**RPP2B (Large ribosomal subunit protein P2B) in Saccharomyces cerevisiae [P02400]**

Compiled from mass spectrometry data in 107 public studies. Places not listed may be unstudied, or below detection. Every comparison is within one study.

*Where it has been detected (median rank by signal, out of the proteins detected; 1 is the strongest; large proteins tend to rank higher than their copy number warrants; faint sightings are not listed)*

  colonies	rank 16 of 2500 (1 study)
  cultured cells	rank 180 of 2800 (93 studies, middle half 71 to 360)
  meiotic cells	rank 190 of 2600 (1 study)
  yeast bread (Triticum aestivum with Saccharomyces cerevisiae)	rank 790 of 1400 (1 study)

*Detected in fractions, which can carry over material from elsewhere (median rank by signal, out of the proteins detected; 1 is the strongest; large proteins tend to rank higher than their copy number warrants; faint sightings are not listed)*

  cultured cells, nucleus	rank 33 of 3300 (1 study)
  cultured cells, 78,000 g pellet	rank 55 of 2800 (1 study)
  cultured cells, 24,000 g pellet	rank 69 of 3400 (1 study)
  cultured cells, 12,000 g pellet	rank 75 of 3600 (1 study)
  cultured cells, insoluble fraction	rank 82 of 3000 (2 studies, 70 to 94)
  cultured cells, 6,000 g pellet	rank 100 of 4000 (1 study)
  cultured cells, cytosol	rank 91 of 2600 (1 study)
  cultured cells, 1,000 g pellet	rank 120 of 3900 (1 study)
  cultured cells, 3,000 g pellet	rank 130 of 3900 (1 study)
  cultured cells, mitochondria	rank 120 of 3000 (3 studies, 87 to 550)
  cultured cells, soluble fraction	rank 120 of 2700 (3 studies, 28 to 260)
  cultured cells, vacuoles	rank 110 of 2000 (2 studies, 100 to 120)
  cultured cells, polysome fraction F4	rank 86 of 810 (1 study)
  cultured cells, heavy polysome fraction F5	rank 81 of 680 (1 study)
  cultured cells, polysome fraction F3	rank 100 of 840 (1 study)
  cultured cells, polysome fraction F2 (disomes)	rank 110 of 920 (1 study)
  cultured cells, monosome fraction F1	rank 130 of 1000 (1 study)
  cultured cells, ribosomes	rank 370 of 1900 (1 study)
  cultured cells, crude membranes	rank 740 of 3500 (1 study)

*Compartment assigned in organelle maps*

  ribosome	yeast cells

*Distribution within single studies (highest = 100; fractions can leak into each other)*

  fractions of cultured cells: crude membranes 100, whole 96, carbonate-washed membranes 25, ER membranes, Rtn1 immunoisolation 11
  fractions of cultured cells: 78,000 g pellet 100, 24,000 g pellet 35, cytosol 26, 12,000 g pellet 19, down to 6,000 g pellet 13

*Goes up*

  Zeocin vs untreated, in wild-type cells [chromatin fraction of alpha-factor G1-arrested Saccharomyces cerevisiae cells]: 1.5-fold (n=3)
  Hsf1 depletion with Msn2/Msn4 deletion vs wild type, at 42 °C for 60 min [Saccharomyces cerevisiae cells]: 1.7-fold (n=3)
  0.45 mM H2O2 (15 min) vs untreated, monosome fraction [sucrose gradient fractions of formaldehyde-crosslinked cytoplasmic extracts from Saccharomyces cerevisiae BY4741 cells]: 6.2-fold (n=4)
  10 mM 3-AT (15 min) vs untreated, monosome fraction [sucrose gradient fractions of formaldehyde-crosslinked cytoplasmic extracts from Saccharomyces cerevisiae BY4741 cells]: 8.8-fold (n=4)
  UPF3 deletion vs wild type [Saccharomyces cerevisiae cells]: 1.9-fold (n=4)

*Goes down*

  24 h vs start of fermentation [Saccharomyces cerevisiae yeast cells in beer fermentation]: 1.9-fold (n=2)
  tunicamycin (4 h) vs untreated [wild-type Saccharomyces cerevisiae cells grown in SCD medium]: 1.7-fold (n=4)
  42 °C for 60 min vs 25 °C, Hsf1-depleted Msn2/4-deleted cells [Saccharomyces cerevisiae cells]: 2-fold (n=3)
  Hsf1 depletion with Msn2/Msn4 deletion vs wild type, at 37 °C for 60 min [Saccharomyces cerevisiae cells]: 2-fold (n=3)
  10 h vs 0 h in sporulation medium [diploid SK1 budding yeast cells]: 1.7-fold (n=3)
  8 mM DTT (2 h) vs untreated [whole-cell homogenate of Saccharomyces cerevisiae (strain SSY122) cells grown in SCD medium]: 1.9-fold (n=3)
  2 ug/ml tunicamycin (3 h) vs untreated [whole-cell homogenate of Saccharomyces cerevisiae (strain SSY122) cells grown in SCD medium]: 1.7-fold (n=3)
  ethanol vs glucose as carbon source, wild type [Saccharomyces cerevisiae cells]: 1.5-fold (n=4)

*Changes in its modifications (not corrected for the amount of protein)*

  S100 phosphorylation (P02400): starvation vs exponential growth [Saccharomyces cerevisiae BY4741 cells]: 4.2-fold lower (n=2)